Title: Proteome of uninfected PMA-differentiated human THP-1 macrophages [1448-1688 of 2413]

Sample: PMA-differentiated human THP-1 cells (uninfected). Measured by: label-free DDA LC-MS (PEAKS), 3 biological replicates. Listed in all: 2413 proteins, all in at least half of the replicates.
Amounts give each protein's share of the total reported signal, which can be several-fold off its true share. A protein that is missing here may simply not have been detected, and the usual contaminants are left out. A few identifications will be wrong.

rank,gene,protein,amount (ppm),seen in
1448,NUP98,Nuclear pore complex protein Nup98-Nup96,30,3/3
1449,ATG3,Ubiquitin-like-conjugating enzyme ATG3,30,3/3
1450,ABCD3,ATP-binding cassette sub-family D member 3,30,2/3
1451,BYSL,Bystin,30,3/3
1452,ATP6V1H,V-type proton ATPase subunit H,30,3/3
1453,BROX,BRO1 domain-containing protein BROX,30,2/3
1454,RABGGTA,Geranylgeranyl transferase type-2 subunit alpha,30,3/3
1455,GMIP,GEM-interacting protein,30,3/3
1456,SF3B5,Splicing factor 3B subunit 5,29,2/3
1457,RUFY1,RUN and FYVE domain-containing protein 1,29,2/3
1458,TRMT10C,tRNA methyltransferase 10 homolog C,29,2/3
1459,STX7,Syntaxin-7,29,2/3
1460,DNAJC7,DnaJ homolog subfamily C member 7,29,2/3
1461,PSAP,Prosaposin,29,3/3
1462,PTBP3,Polypyrimidine tract-binding protein 3,29,3/3
1463,EHD1,EH domain-containing protein 1,29,3/3
1464,DYNLRB1,Dynein light chain roadblock-type 1,29,3/3
1465,BRI3BP,BRI3-binding protein,29,2/3
1466,RPA3,Replication protein A 14 kDa subunit,29,2/3
1467,UBA7,Ubiquitin-like modifier-activating enzyme 7,29,3/3
1468,BCCIP,BRCA2 and CDKN1A-interacting protein,29,3/3
1469,ACAT2,"Acetyl-CoA acetyltransferase, cytosolic",29,3/3
1470,HDAC2,Histone deacetylase 2,29,3/3
1471,BLMH,Bleomycin hydrolase,29,2/3
1472,PSIP1,PC4 and SFRS1-interacting protein,29,2/3
1473,AAK1,AP2-associated protein kinase 1,29,3/3
1474,NDUFA10,"NADH dehydrogenase [ubiquinone] 1 alpha subcomplex subunit 10, mitochondrial",29,3/3
1475,DENR,Density-regulated protein,28,3/3
1476,RNPS1,RNA-binding protein with serine-rich domain 1,28,2/3
1477,RDX,Radixin,28,3/3
1478,TRAPPC3,Trafficking protein particle complex subunit 3,28,3/3
1479,PMPCA,Mitochondrial-processing peptidase subunit alpha,28,2/3
1480,AIF1,Allograft inflammatory factor 1,28,3/3
1481,IPO4,Importin-4,28,3/3
1482,PSMB6,Proteasome subunit beta type-6,28,2/3
1483,FAF2,FAS-associated factor 2,28,3/3
1484,DNAJC5,DnaJ homolog subfamily C member 5,28,3/3
1485,COPS3,COP9 signalosome complex subunit 3,28,2/3
1486,PEX19,Peroxisomal biogenesis factor 19,28,3/3
1487,CIAPIN1,Anamorsin,28,2/3
1488,GNL3,Guanine nucleotide-binding protein-like 3,28,2/3
1489,GTPBP4,GTP-binding protein 4,28,2/3
1490,PITRM1,"Presequence protease, mitochondrial",28,3/3
1491,AARS2,"Alanine--tRNA ligase, mitochondrial",28,2/3
1492,UBE2J1,Ubiquitin-conjugating enzyme E2 J1,27,3/3
1493,SELENOH,Selenoprotein H,27,3/3
1494,ACTC1,"Actin, alpha cardiac muscle 1",27,3/3
1495,EMC1,ER membrane protein complex subunit 1,27,2/3
1496,C5AR1,C5a anaphylatoxin chemotactic receptor 1,27,2/3
1497,PURB,Transcriptional regulator protein Pur-beta,27,3/3
1498,ATP6V1F,V-type proton ATPase subunit F,27,3/3
1499,OGFR,Opioid growth factor receptor,27,3/3
1500,MCTS1,Malignant T-cell-amplified sequence 1,27,3/3
1501,ANKRD44,Serine/threonine-protein phosphatase 6 regulatory ankyrin repeat subunit B,27,3/3
1502,DUSP3,Dual specificity protein phosphatase 3,27,3/3
1503,CNOT1,CCR4-NOT transcription complex subunit 1,27,2/3
1504,SLC1A5,Neutral amino acid transporter B(0),27,3/3
1505,CD68,Macrosialin,27,2/3
1506,CBFB,Core-binding factor subunit beta,26,2/3
1507,SYNGR2,Synaptogyrin-2,26,3/3
1508,MAP2K2,Dual specificity mitogen-activated protein kinase kinase 2,26,2/3
1509,PYM1,Partner of Y14 and mago,26,3/3
1510,DDX39A,ATP-dependent RNA helicase DDX39A,26,2/3
1511,PDCD10,Programmed cell death protein 10,26,3/3
1512,RRP12,RRP12-like protein,26,2/3
1513,STXBP2,Syntaxin-binding protein 2,26,2/3
1514,SACM1L,Phosphatidylinositol-3-phosphatase SAC1,26,3/3
1515,CTSA,Lysosomal protective protein,26,3/3
1516,REEP5,Receptor expression-enhancing protein 5,26,3/3
1517,MB,Myoglobin,26,2/3
1518,BACC1,BPTF-associated chromatin complex component 1,26,3/3
1519,DOCK2,Dedicator of cytokinesis protein 2,26,3/3
1520,RLF,Zinc finger protein Rlf,26,2/3
1521,MTHFD1L,"Monofunctional C1-tetrahydrofolate synthase, mitochondrial",26,3/3
1522,GORASP2,Golgi reassembly-stacking protein 2,26,3/3
1523,HMBS,Porphobilinogen deaminase,26,3/3
1524,MCCC2,"Methylcrotonoyl-CoA carboxylase beta chain, mitochondrial",25,3/3
1525,MRTO4,mRNA turnover protein 4 homolog,25,3/3
1526,NQO1,NAD(P)H dehydrogenase [quinone] 1,25,2/3
1527,YBX3,Y-box-binding protein 3,25,3/3
1528,SPRY2,Protein sprouty homolog 2,25,3/3
1529,SZRD1,SUZ RNA-binding domain-containing,25,2/3
1530,NR3C1,Glucocorticoid receptor,25,3/3
1531,DAB2,Disabled homolog 2,25,2/3
1532,NIT1,Deaminated glutathione amidase,25,3/3
1533,ACSL1,Long-chain-fatty-acid--CoA ligase 1,25,3/3
1534,SCIN,Scinderin,25,3/3
1535,RPL37A,Large ribosomal subunit protein eL43,25,3/3
1536,MX2,Interferon-induced GTP-binding protein Mx2,25,3/3
1537,CARHSP1,Calcium-regulated heat-stable protein 1,25,2/3
1538,TBCB,Tubulin-folding cofactor B,25,3/3
1539,STAT3,Signal transducer and activator of transcription 3,25,2/3
1540,GYG1,Glycogenin-1,24,3/3
1541,PNPO,Pyridoxine-5'-phosphate oxidase,24,2/3
1542,CPNE3,Copine-3,24,3/3
1543,PICALM,Phosphatidylinositol-binding clathrin assembly protein,24,2/3
1544,TCOF1,Treacle protein,24,3/3
1545,CD47,Leukocyte surface antigen CD47,24,2/3
1546,WDFY4,WD repeat- and FYVE domain-containing protein 4,24,3/3
1547,MEF2D,Myocyte-specific enhancer factor 2D,24,2/3
1548,GAA,Lysosomal alpha-glucosidase,24,3/3
1549,RPS6KA3,Ribosomal protein S6 kinase alpha-3,24,3/3
1550,ABCF1,ATP-binding cassette sub-family F member 1,23,2/3
1551,PIP4K2A,Phosphatidylinositol 5-phosphate 4-kinase type-2 alpha,23,2/3
1552,CZIB,CXXC motif containing zinc binding protein,23,2/3
1553,CDKN2C,Cyclin-dependent kinase 4 inhibitor C,23,3/3
1554,RAB3GAP2,Rab3 GTPase-activating protein non-catalytic subunit,23,2/3
1555,UBA3,NEDD8-activating enzyme E1 catalytic subunit,23,2/3
1556,ITPA,Inosine triphosphate pyrophosphatase,23,2/3
1557,USP15,Ubiquitin carboxyl-terminal hydrolase 15,23,3/3
1558,CPNE2,Copine-2,23,3/3
1559,YTHDF3,YTH domain-containing family protein 3,23,2/3
1560,HAGH,"Hydroxyacylglutathione hydrolase, mitochondrial",23,3/3
1561,WAS,Actin nucleation-promoting factor WAS,23,2/3
1562,CISD2,CDGSH iron-sulfur domain-containing protein 2,23,3/3
1563,GIGYF2,GRB10-interacting GYF protein 2,22,2/3
1564,NUP43,Nucleoporin Nup43,22,3/3
1565,SERPINB8,Serpin B8,22,3/3
1566,CLPTM1L,Lipid scramblase CLPTM1L,22,3/3
1567,GLG1,Golgi apparatus protein 1,22,3/3
1568,NUMB,Protein numb homolog,22,2/3
1569,TBL1XR1,F-box-like/WD repeat-containing protein TBL1XR1,22,3/3
1570,VAV1,Proto-oncogene vav,22,3/3
1571,HACD3,Very-long-chain (3R)-3-hydroxyacyl-CoA dehydratase 3,22,3/3
1572,COA6,Cytochrome c oxidase assembly factor 6 homolog,22,2/3
1573,OXA1L,Mitochondrial inner membrane protein OXA1L,22,3/3
1574,NUDT2,Bis(5'-nucleosyl)-tetraphosphatase [asymmetrical],22,3/3
1575,PLXNB2,Plexin-B2,22,3/3
1576,MAPK14,Mitogen-activated protein kinase 14,22,3/3
1577,MRPL13,Large ribosomal subunit protein uL13m,22,2/3
1578,PELP1,"Proline-, glutamic acid- and leucine-rich protein 1",22,2/3
1579,PRKCD,Protein kinase C delta type,22,3/3
1580,TOLLIP,Toll-interacting protein,22,3/3
1581,PSMD10,26S proteasome non-ATPase regulatory subunit 10,22,2/3
1582,NDUFV1,"NADH dehydrogenase [ubiquinone] flavoprotein 1, mitochondrial",22,3/3
1583,PSMB5,Proteasome subunit beta type-5,22,2/3
1584,CD36,Platelet glycoprotein 4,22,3/3
1585,PPP6R1,Serine/threonine-protein phosphatase 6 regulatory subunit 1,21,3/3
1586,GOLIM4,Golgi integral membrane protein 4,21,2/3
1587,RIGI,Antiviral innate immune response receptor RIG-I,21,3/3
1588,GATAD2B,Transcriptional repressor p66-beta,21,2/3
1589,NDUFA2,NADH dehydrogenase [ubiquinone] 1 alpha subcomplex subunit 2,21,3/3
1590,CELF2,CUGBP Elav-like family member 2,21,2/3
1591,CHP1,Calcineurin B homologous protein 1,21,3/3
1592,RALA,Ras-related protein Ral-A,21,2/3
1593,HNRNPLL,Heterogeneous nuclear ribonucleoprotein L-like,21,3/3
1594,PRPS1,Ribose-phosphate pyrophosphokinase 1,21,3/3
1595,SNTB1,Beta-1-syntrophin,21,3/3
1596,HMGCS1,"Hydroxymethylglutaryl-CoA synthase, cytoplasmic",21,3/3
1597,CD300A,CMRF35-like molecule 8,21,3/3
1598,RRS1,Ribosome biogenesis regulatory protein homolog,21,2/3
1599,RPF2,Ribosome production factor 2 homolog,21,2/3
1600,RTCA,RNA 3'-terminal phosphate cyclase,21,3/3
1601,LAMTOR3,Ragulator complex protein LAMTOR3,21,2/3
1602,TMED7,Transmembrane emp24 domain-containing protein 7,21,2/3
1603,CHTOP,Chromatin target of PRMT1 protein,21,2/3
1604,LPCAT2,Lysophosphatidylcholine acyltransferase 2,21,3/3
1605,PPM1F,Protein phosphatase 1F,20,3/3
1606,OGA,Protein O-GlcNAcase,20,3/3
1607,RBM12,RNA-binding protein 12,20,2/3
1608,PPP1CB,Serine/threonine-protein phosphatase PP1-beta catalytic subunit,20,2/3
1609,ITGAM,Integrin alpha-M,20,2/3
1610,SEC24D,Protein transport protein Sec24D,20,3/3
1611,CMPK2,"UMP-CMP kinase 2, mitochondrial",20,3/3
1612,NMI,N-myc-interactor,20,3/3
1613,SART1,U4/U6.U5 tri-snRNP-associated protein 1,20,3/3
1614,SMARCC1,SWI/SNF complex subunit SMARCC1,20,3/3
1615,SNRNP40,U5 small nuclear ribonucleoprotein 40 kDa protein,20,2/3
1616,NUP205,Nuclear pore complex protein Nup205,20,2/3
1617,FIS1,Mitochondrial fission 1 protein,20,2/3
1618,DRAP1,Dr1-associated corepressor,20,3/3
1619,MT-ATP8,ATP synthase F(0) complex subunit 8,20,2/3
1620,NCLN,BOS complex subunit NCLN,20,2/3
1621,SIRPA,Tyrosine-protein phosphatase non-receptor type substrate 1,20,2/3
1622,NFU1,"NFU1 iron-sulfur cluster scaffold homolog, mitochondrial",20,3/3
1623,UMPS,Uridine 5'-monophosphate synthase,20,2/3
1624,BTK,Tyrosine-protein kinase BTK,20,3/3
1625,GSPT2,Eukaryotic peptide chain release factor GTP-binding subunit ERF3B,20,2/3
1626,STXBP3,Syntaxin-binding protein 3,20,3/3
1627,PPP1R14B,Protein phosphatase 1 regulatory subunit 14B,20,2/3
1628,UFD1,Ubiquitin recognition factor in ER-associated degradation protein 1,20,2/3
1629,MSRA,Mitochondrial peptide methionine sulfoxide reductase,20,2/3
1630,NUP133,Nuclear pore complex protein Nup133,19,3/3
1631,SAFB,Scaffold attachment factor B1,19,3/3
1632,BLVRB,Flavin reductase (NADPH),19,2/3
1633,SNX5,Sorting nexin-5,19,3/3
1634,RPRD1B,Regulation of nuclear pre-mRNA domain-containing protein 1B,19,2/3
1635,SNX18,Sorting nexin-18,19,2/3
1636,EPHX1,Epoxide hydrolase 1,19,2/3
1637,TRIR,Telomerase RNA component interacting RNase,19,2/3
1638,PDHX,"Pyruvate dehydrogenase protein X component, mitochondrial",19,3/3
1639,MAP4K4,Mitogen-activated protein kinase kinase kinase kinase 4,19,3/3
1640,NADK2,"NAD kinase 2, mitochondrial",19,3/3
1641,ZC3H4,Zinc finger CCCH domain-containing protein 4,19,3/3
1642,DYNLT1,Dynein light chain Tctex-type 1,19,3/3
1643,MTREX,Exosome RNA helicase MTR4,19,3/3
1644,MPDU1,Mannose-P-dolichol utilization defect 1 protein,19,3/3
1645,ZNF622,Cytoplasmic 60S subunit biogenesis factor ZNF622,19,3/3
1646,BAG3,BAG family molecular chaperone regulator 3,19,2/3
1647,ERBIN,Erbin,19,2/3
1648,SBDS,Ribosome maturation protein SBDS,19,3/3
1649,RAB5B,Ras-related protein Rab-5B,19,3/3
1650,NSDHL,"Sterol-4-alpha-carboxylate 3-dehydrogenase, decarboxylating",19,3/3
1651,SERPINB6,Serpin B6,19,3/3
1652,PURA,Transcriptional activator protein Pur-alpha,19,3/3
1653,TMPO,"Lamina-associated polypeptide 2, isoform alpha",19,3/3
1654,CSNK2A1,Casein kinase II subunit alpha,19,2/3
1655,BRIX1,Ribosome biogenesis protein BRX1 homolog,19,2/3
1656,ABR,Active breakpoint cluster region-related protein,19,3/3
1657,UBLCP1,Ubiquitin-like domain-containing CTD phosphatase 1,19,3/3
1658,OSGEP,tRNA N6-adenosine threonylcarbamoyltransferase,19,3/3
1659,TIPRL,TIP41-like protein,18,2/3
1660,YTHDF2,YTH domain-containing family protein 2,18,3/3
1661,TATDN1,Deoxyribonuclease TATDN1,18,2/3
1662,NCBP1,Nuclear cap-binding protein subunit 1,18,2/3
1663,SLC25A11,Mitochondrial 2-oxoglutarate/malate carrier protein,18,3/3
1664,FTSJ3,pre-rRNA 2'-O-ribose RNA methyltransferase FTSJ3,18,2/3
1665,XPO7,Exportin-7,18,3/3
1666,NDUFB4,NADH dehydrogenase [ubiquinone] 1 beta subcomplex subunit 4,18,3/3
1667,PPME1,Protein phosphatase methylesterase 1,18,2/3
1668,PGM3,Phosphoacetylglucosamine mutase,18,3/3
1669,SHTN1,Shootin-1,18,2/3
1670,NUCKS1,Nuclear ubiquitous casein and cyclin-dependent kinase substrate 1,18,2/3
1671,FIP1L1,Pre-mRNA 3'-end-processing factor FIP1,18,3/3
1672,MRPL1,Large ribosomal subunit protein uL1m,18,3/3
1673,NUP153,Nuclear pore complex protein Nup153,18,2/3
1674,SEC13,Protein SEC13 homolog,18,2/3
1675,CRYZ,Quinone oxidoreductase,18,2/3
1676,PTRHD1,Putative peptidyl-tRNA hydrolase PTRHD1,18,3/3
1677,TMED2,Transmembrane emp24 domain-containing protein 2,18,3/3
1678,CLPX,"ATP-dependent clpX-like chaperone, mitochondrial",18,3/3
1679,TM9SF4,Transmembrane 9 superfamily member 4,18,3/3
1680,GRWD1,Glutamate-rich WD repeat-containing protein 1,18,3/3
1681,AUP1,Lipid droplet-regulating VLDL assembly factor AUP1,18,3/3
1682,SPP1,Osteopontin,18,2/3
1683,RAB3GAP1,Rab3 GTPase-activating protein catalytic subunit,18,3/3
1684,CD2AP,CD2-associated protein,18,2/3
1685,STK26,Serine/threonine-protein kinase 26,18,3/3
1686,NEU1,Sialidase-1,18,3/3
1687,ATAD3A,ATPase family AAA domain-containing protein 3A,18,2/3
1688,ALDH2,"Aldehyde dehydrogenase, mitochondrial",17,2/3